# che-10 Rootletin, Caenorhabditis elegans

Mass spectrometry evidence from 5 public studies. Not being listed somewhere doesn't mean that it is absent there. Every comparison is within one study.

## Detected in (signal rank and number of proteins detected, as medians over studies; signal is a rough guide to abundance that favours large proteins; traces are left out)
whole body	no. 2400 of 5500 (2 studies, 400 to 4300)
whole animal	no. 2700 of 6000 (1 study)
whole organism	no. 3100 of 5300 (1 study)
young adult	no. 3700 of 5400 (1 study)